Iron-sulfur cluster assembly factor IBA57, mitochondrial (IBA57) in Bos taurus

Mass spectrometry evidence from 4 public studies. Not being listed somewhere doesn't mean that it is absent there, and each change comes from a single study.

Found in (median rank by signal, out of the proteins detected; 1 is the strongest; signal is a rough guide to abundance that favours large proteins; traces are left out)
* kidney [no. 2200 of 5200 (1 study)]
* sperm [no. 1600 of 2500 (1 study)]
* arcuate nucleus [no. 2500 of 4300 (1 study)]

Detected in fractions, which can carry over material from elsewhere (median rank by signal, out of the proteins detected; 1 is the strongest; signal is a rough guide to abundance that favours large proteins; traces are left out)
* heart, mitochondria [no. 620 of 3500 (1 study)]